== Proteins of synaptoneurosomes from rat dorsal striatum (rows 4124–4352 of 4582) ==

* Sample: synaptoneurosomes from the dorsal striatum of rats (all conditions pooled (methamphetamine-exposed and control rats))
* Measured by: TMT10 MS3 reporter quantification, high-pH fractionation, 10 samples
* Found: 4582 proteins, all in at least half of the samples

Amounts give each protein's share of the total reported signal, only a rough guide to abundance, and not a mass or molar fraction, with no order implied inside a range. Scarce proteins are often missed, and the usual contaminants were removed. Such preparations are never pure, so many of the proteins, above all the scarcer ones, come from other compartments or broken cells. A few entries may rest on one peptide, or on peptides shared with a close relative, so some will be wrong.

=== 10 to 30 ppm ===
{"gene": "Abhd17a", "description": "Alpha/beta hydrolase domain-containing protein 17A"}
{"gene": "Acan", "description": "Aggrecan core protein"}
{"gene": "Ado", "description": "2-aminoethanethiol dioxygenase"}
{"gene": "Agpat1", "description": "1-acyl-sn-glycerol-3-phosphate acyltransferase"}
{"gene": "Agrn", "description": "Agrin"}
{"gene": "Alk", "description": "Tyrosine-protein kinase receptor"}
{"gene": "Als2", "description": "Alsin"}
{"gene": "Amot", "description": "Angiomotin"}
{"gene": "Antkmt", "description": "Adenine nucleotide translocase lysine methyltransferase"}
{"gene": "Anxa2", "description": "Annexin A2"}
{"gene": "Arap1", "description": "ArfGAP with RhoGAP domain, ankyrin repeat and PH domain 1"}
{"gene": "Arf1", "description": "ADP-ribosylation factor 1"}
{"gene": "Arg2", "description": "Arginase-2, mitochondrial"}
{"gene": "Arhgap12", "description": "Rho GTPase activating protein 12"}
{"gene": "Asns", "description": "Asparagine synthetase [glutamine-hydrolyzing]"}
{"gene": "Ate1", "description": "Arginyl-tRNA--protein transferase 1"}
{"gene": "Bak1", "description": "BCL2-antagonist/killer 1"}
{"gene": "Bet1", "description": "BET1 homolog"}
{"gene": "Bltp3a", "description": "UHRF1 binding protein 1"}
{"gene": "Cad", "description": "CAD protein"}
{"gene": "Cand2", "description": "Cullin-associated NEDD8-dissociated protein 2"}
{"gene": "Carmil1", "description": "Capping protein regulator and myosin 1 linker 1"}
{"gene": "Cbln1", "description": "Cerebellin-1"}
{"gene": "Ccdc115", "description": "Coiled-coil domain containing 115"}
{"gene": "Cdh8", "description": "Cadherin-8"}
{"gene": "Chac2", "description": "Putative glutathione-specific gamma-glutamylcyclotransferase 2"}
{"gene": "Chchd1", "description": "Coiled-coil-helix-coiled-coil-helix domain containing 1"}
{"gene": "Chodl", "description": "Chondrolectin"}
{"gene": "Chrm3", "description": "Muscarinic acetylcholine receptor M3"}
{"gene": "Ciapin1", "description": "Anamorsin"}
{"gene": "Clic1", "description": "Chloride intracellular channel protein 1"}
{"gene": "Cnnm1", "description": "Metal transporter"}
{"gene": "Cnot7", "description": "poly(A)-specific ribonuclease"}
{"gene": "Cntfr", "description": "Ciliary neurotrophic factor receptor subunit alpha"}
{"gene": "Cope", "description": "Coatomer subunit epsilon"}
{"gene": "Cox18", "description": "Cytochrome c oxidase assembly factor COX18"}
{"gene": "Cpne2", "description": "Copine 2"}
{"gene": "Crppa", "description": "D-ribitol-5-phosphate cytidylyltransferase"}
{"gene": "Cryzl1", "description": "Crystallin zeta like 1"}
{"gene": "Cul4a", "description": "Cullin 4A"}
{"gene": "Cux1-ps1", "description": "Protein CASP"}
{"gene": "Dcps", "description": "m7GpppX diphosphatase"}
{"gene": "Ddhd1", "description": "DDHD domain containing 1"}
{"gene": "Doc2a", "description": "Double C2-like domain-containing protein alpha"}
{"gene": "Dock7", "description": "Dedicator of cytokinesis 7"}
{"gene": "Dpp8", "description": "Dipeptidylpeptidase 8"}
{"gene": "Drg1", "description": "Developmentally regulated GTP binding protein 1"}
{"gene": "Dyrk1a", "description": "Dual specificity tyrosine-phosphorylation-regulated kinase 1A"}
{"gene": "Egfr", "description": "Receptor protein-tyrosine kinase"}
{"gene": "Eif2b3", "description": "Translation initiation factor eIF2B subunit gamma"}
{"gene": "Eif3i", "description": "Eukaryotic translation initiation factor 3 subunit I"}
{"gene": "Elavl4", "description": "ELAV-like protein 4"}
{"gene": "Elmo1", "description": "Engulfment and cell motility 1"}
{"gene": "Emc3", "description": "ER membrane protein complex subunit 3"}
{"gene": "Eml2", "description": "Echinoderm microtubule-associated protein-like 2"}
{"gene": "Epb41", "description": "Protein 4.1"}
{"gene": "Erbb4", "description": "Receptor tyrosine-protein kinase erbB-4"}
{"gene": "Exd2", "description": "Exonuclease 3'-5' domain containing 2"}
{"gene": "Fam120c", "description": "Family with sequence similarity 120C"}
{"gene": "Fbxo21", "description": "F-box protein 21"}
{"gene": "Fkbp15", "description": "peptidylprolyl isomerase"}
{"gene": "Fnta", "description": "Protein farnesyltransferase/geranylgeranyltransferase type-1 subunit alpha"}
{"gene": "Frmd4a", "description": "FERM domain containing 4A"}
{"gene": "Frs2", "description": "Fibroblast growth factor receptor substrate 2"}
{"gene": "Gatm", "description": "Glycine amidinotransferase, mitochondrial"}
{"gene": "Gba2", "description": "Non-lysosomal glucosylceramidase"}
{"gene": "Gclc", "description": "Glutamate--cysteine ligase catalytic subunit"}
{"gene": "Gdpd5", "description": "Glycerophosphodiester phosphodiesterase domain containing 5"}
{"gene": "Gfer", "description": "FAD-linked sulfhydryl oxidase ALR"}
{"gene": "Glce", "description": "heparosan-N-sulfate-glucuronate 5-epimerase"}
{"gene": "Gmpr", "description": "GMP reductase 1"}
{"gene": "Gpr149", "description": "Probable G-protein coupled receptor 149"}
{"gene": "Gramd2b", "description": "GRAM domain-containing protein 2B"}
{"gene": "Grik5", "description": "Glutamate receptor ionotropic, kainate 5"}
{"gene": "Gskip", "description": "GSK3B-interacting protein"}
{"gene": "Gyg1", "description": "Glycogenin-1"}
{"gene": "Gypc", "description": "Glycophorin-C"}
{"gene": "Hapln4", "description": "Hyaluronan and proteoglycan link protein 4"}
{"gene": "Heatr5b", "description": "HEAT repeat containing 5B"}
{"gene": "Hectd3", "description": "HECT domain E3 ubiquitin protein ligase 3"}
{"gene": "Herc2", "description": "HECT-type E3 ubiquitin transferase"}
{"gene": "Hs1bp3", "description": "HCLS1 binding protein 3"}
{"gene": "Htr2a", "description": "5-hydroxytryptamine receptor 2A"}
{"gene": "Jph4", "description": "Junctophilin-4"}
{"gene": "Kcnc1", "description": "Voltage-gated potassium channel KCNC1"}
{"gene": "Kctd3", "description": "Potassium channel tetramerization domain containing 3"}
{"gene": "Kctd4", "description": "Potassium channel tetramerization domain containing 4"}
{"gene": "Klhl26", "description": "Kelch-like family member 26"}
{"gene": "Ksr1", "description": "non-specific serine/threonine protein kinase"}
{"gene": "Ksr2", "description": "non-specific serine/threonine protein kinase"}
{"gene": "Kti12", "description": "Protein KTI12 homolog"}
{"gene": "Lamtor2", "description": "Late endosomal/lysosomal adaptor, MAPK and MTOR activator 2"}
{"gene": "Ldlrap1", "description": "Low density lipoprotein receptor adapter protein 1"}
{"gene": "Lman2", "description": "Lectin, mannose-binding 2"}
{"gene": "Lmtk3", "description": "Lemur tyrosine kinase 3"}
{"gene": "LOC103693330", "description": "ATP synthase membrane subunit K, mitochondrial"}
{"gene": "Lpcat3", "description": "Lysophospholipid acyltransferase 5"}
{"gene": "Lrfn3", "description": "Leucine-rich repeat and fibronectin type-III domain-containing protein 3"}
{"gene": "Lrig1", "description": "Leucine-rich repeats and immunoglobulin-like domains 1"}
{"gene": "Lrrc10b", "description": "Leucine rich repeat containing 10B"}
{"gene": "Lrrc45", "description": "Leucine rich repeat containing 45"}
{"gene": "Lss", "description": "Lanosterol synthase"}
{"gene": "Lyst", "description": "Lysosomal trafficking regulator"}
{"gene": "Lyz1", "description": "Lysozyme C-1"}
{"gene": "Lzic", "description": "Protein LZIC"}
{"gene": "Maco1", "description": "Macoilin"}
{"gene": "Magi3", "description": "Membrane-associated guanylate kinase, WW and PDZ domain-containing protein 3"}
{"gene": "Man2c1", "description": "Alpha-mannosidase 2C1"}
{"gene": "Mchr1", "description": "Melanin-concentrating hormone receptor 1"}
{"gene": "Megf9", "description": "Multiple EGF-like-domains 9"}
{"gene": "Mfge8", "description": "Lactadherin"}
{"gene": "Mlec", "description": "Malectin"}
{"gene": "Mms19", "description": "MMS19 nucleotide excision repair protein"}
{"gene": "Mon1a", "description": "Vacuolar fusion protein MON1 homolog"}
{"gene": "Mrpl32", "description": "Mitochondrial ribosomal protein L32"}
{"gene": "Mrpl34", "description": "Large ribosomal subunit protein bL34m"}
{"gene": "Mrpl4", "description": "Mitochondrial ribosomal protein L4"}
{"gene": "Mrps14", "description": "Mitochondrial ribosomal protein S14"}
{"gene": "Msi1", "description": "RNA-binding protein Musashi homolog 1"}
{"gene": "Nagk", "description": "N-acetyl-D-glucosamine kinase"}
{"gene": "Ncl", "description": "Nucleolin"}
{"gene": "Ndufaf3", "description": "NADH dehydrogenase [ubiquinone] 1 alpha subcomplex assembly factor 3"}
{"gene": "Ndufaf6", "description": "NADH dehydrogenase (ubiquinone) complex I, assembly factor 6"}
{"gene": "Nectin2", "description": "Nectin cell adhesion molecule 2"}
{"gene": "Ngly1", "description": "Peptide-N(4)-(N-acetyl-beta-glucosaminyl)asparagine amidase"}
{"gene": "Nif3l1", "description": "NIF3-like protein 1"}
{"gene": "Npl", "description": "N-acetylneuraminate lyase"}
{"gene": "Nrsn1", "description": "Neurensin 1"}
{"gene": "Palmd", "description": "Palmdelphin"}
{"gene": "Panx2", "description": "Pannexin-2"}
{"gene": "Paqr4", "description": "Progestin and adipoQ receptor family member 4"}
{"gene": "Pard3", "description": "Partitioning defective 3 homolog"}
{"gene": "Pdcl", "description": "Phosducin-like protein"}
{"gene": "Pde7b", "description": "Phosphodiesterase"}
{"gene": "Pfdn4", "description": "Prefoldin subunit 4"}
{"gene": "Phactr4", "description": "Phosphatase and actin regulator 4"}
{"gene": "Pik3c3", "description": "Phosphatidylinositol 3-kinase catalytic subunit type 3"}
{"gene": "Pik3cb", "description": "Phosphatidylinositol 4,5-bisphosphate 3-kinase catalytic subunit beta isoform"}
{"gene": "Plaur", "description": "Urokinase plasminogen activator surface receptor"}
{"gene": "Plekha1", "description": "Pleckstrin homology domain containing A1"}
{"gene": "Plekhf2", "description": "Pleckstrin homology and FYVE domain containing 2"}
{"gene": "Pmvk", "description": "Phosphomevalonate kinase"}
{"gene": "Pomgnt2", "description": "Protein O-linked-mannose beta-1,4-N-acetylglucosaminyltransferase 2"}
{"gene": "Ppfia1", "description": "PTPRF interacting protein alpha 1"}
{"gene": "Ppm1k", "description": "Protein phosphatase Mn(2+)-dependent 1K"}
{"gene": "Prkra", "description": "Interferon-inducible double-stranded RNA-dependent protein kinase activator A"}
{"gene": "Prorp", "description": "Mitochondrial ribonuclease P catalytic subunit"}
{"gene": "Prph", "description": "Peripherin"}
{"gene": "Prr36", "description": "Proline rich 36"}
{"gene": "Prrc2a", "description": "Protein PRRC2A"}
{"gene": "Ptpn12", "description": "Tyrosine-protein phosphatase non-receptor type 12"}
{"gene": "Rabl2", "description": "RAB, member of RAS oncogene family like 2"}
{"gene": "Retsat", "description": "All-trans-retinol 13,14-reductase"}
{"gene": "Rffl", "description": "E3 ubiquitin-protein ligase rififylin"}
{"gene": "RGD1561589", "description": "Transcription factor BTF3"}
{"gene": "Rgs10", "description": "Regulator of G-protein signaling 10"}
{"gene": "Rgs3", "description": "Regulator of G-protein signaling 3"}
{"gene": "Rilpl1", "description": "RILP-like protein 1"}
{"gene": "Rlbp1", "description": "Retinaldehyde binding protein 1"}
{"gene": "Rnf114", "description": "E3 ubiquitin-protein ligase RNF114"}
{"gene": "Rnf123", "description": "E3 ubiquitin-protein ligase RNF123"}
{"gene": "Rnf157", "description": "E3 ubiquitin ligase Rnf157"}
{"gene": "Rock1", "description": "Rho-associated protein kinase 1"}
{"gene": "Rpap1", "description": "RNA polymerase II-associated protein 1"}
{"gene": "Rpl23", "description": "Large ribosomal subunit protein uL14"}
{"gene": "RragB", "description": "Ras-related GTP-binding protein B"}
{"gene": "Rrm1", "description": "Ribonucleoside-diphosphate reductase"}
{"gene": "Rtkn", "description": "Rhotekin"}
{"gene": "S1pr1", "description": "Sphingosine 1-phosphate receptor 1"}
{"gene": "Sacs", "description": "Sacsin molecular chaperone"}
{"gene": "Sardh", "description": "Sarcosine dehydrogenase, mitochondrial"}
{"gene": "Sash1", "description": "SAM and SH3 domain containing 1"}
{"gene": "Scn1a", "description": "Sodium channel protein type 1 subunit alpha"}
{"gene": "Scoc", "description": "Short coiled-coil protein"}
{"gene": "Sdcbp", "description": "Syntenin-1"}
{"gene": "Sec11c", "description": "Signal peptidase complex catalytic subunit SEC11C"}
{"gene": "Sec23ip", "description": "SEC23 interacting protein"}
{"gene": "Selenos", "description": "Selenoprotein S"}
{"gene": "Sema4f", "description": "Semaphorin-4F"}
{"gene": "Serinc3", "description": "Serine incorporator 3"}
{"gene": "Sh2b1", "description": "SH2B adapter protein 1"}
{"gene": "Sh3bp5l", "description": "SH3 domain-binding protein 5"}
{"gene": "Skic3", "description": "Tetratricopeptide repeat domain 37"}
{"gene": "Slc25a26", "description": "Solute carrier family 25 member 26"}
{"gene": "Slc33a1", "description": "Acetyl-coenzyme A transporter 1"}
{"gene": "Slc4a8", "description": "Electroneutral sodium bicarbonate exchanger 1"}
{"gene": "Snap23", "description": "Synaptosomal-associated protein 23"}
{"gene": "Snrpd3", "description": "Small nuclear ribonucleoprotein Sm D3"}
{"gene": "Sorcs3", "description": "Sortilin-related VPS10 domain containing receptor 3"}
{"gene": "Srm", "description": "Spermidine synthase"}
{"gene": "Ssr1", "description": "Translocon-associated protein subunit alpha"}
{"gene": "Stambp", "description": "STAM-binding protein"}
{"gene": "Stambpl1", "description": "STAM binding protein-like 1"}
{"gene": "Stim2", "description": "Stromal interaction molecule 2"}
{"gene": "Stk4", "description": "non-specific serine/threonine protein kinase"}
{"gene": "Stx2", "description": "Syntaxin-2"}
{"gene": "Synpo2", "description": "Synaptopodin-2"}
{"gene": "Tmed5", "description": "Transmembrane emp24 domain-containing protein 5"}
{"gene": "Tmem126a", "description": "Transmembrane protein 126A"}
{"gene": "Tmem192", "description": "Transmembrane protein 192"}
{"gene": "Tor1aip1", "description": "Torsin-1A-interacting protein 1"}
{"gene": "Trabd", "description": "TraB domain containing"}
{"gene": "Traf7", "description": "TNF receptor associated factor 7"}
{"gene": "Triap1", "description": "TP53 regulated inhibitor of apoptosis 1"}
{"gene": "Ttbk1", "description": "Tau tubulin kinase 1"}
{"gene": "Ttc9b", "description": "Tetratricopeptide repeat domain 9B"}
{"gene": "Ttl", "description": "Tubulin--tyrosine ligase"}
{"gene": "Tubgcp3", "description": "Gamma-tubulin complex component"}
{"gene": "Twnk", "description": "Twinkle mtDNA helicase"}
{"gene": "Ubap2", "description": "Ubiquitin-associated protein 2"}
{"gene": "Ubap2l", "description": "Ubiquitin associated protein 2-like"}
{"gene": "Ube3c", "description": "HECT-type E3 ubiquitin transferase"}
{"gene": "Ubr3", "description": "E3 ubiquitin-protein ligase"}
{"gene": "Umps", "description": "Uridine 5'-monophosphate synthase"}
{"gene": "Unc5d", "description": "Netrin receptor UNC5D"}
{"gene": "Uprt", "description": "Uracil phosphoribosyltransferase homolog"}
{"gene": "Usp20", "description": "Ubiquitin carboxyl-terminal hydrolase"}
{"gene": "Vldlr", "description": "Very low-density lipoprotein receptor"}
{"gene": "Vma21", "description": "Uncharacterized protein"}
{"gene": "Vps25", "description": "Vacuolar protein-sorting-associated protein 25"}
{"gene": "Vps35l", "description": "VPS35 endosomal protein-sorting factor-like"}
{"gene": "Vps37b", "description": "VPS37B subunit of ESCRT-I"}
{"gene": "Washc3", "description": "WASH complex subunit 3"}
{"gene": "Wdr24", "description": "GATOR complex protein WDR24"}
{"gene": "Wdr45b", "description": "WD repeat domain 45B"}
{"gene": "Wipi2", "description": "WD repeat domain phosphoinositide-interacting protein 2"}
{"gene": "Wwp2", "description": "E3 ubiquitin-protein ligase"}
{"gene": "Znfx1", "description": "Zinc finger, NFX1-type containing 1"}
{"gene": "Zyx", "description": "Zyxin"}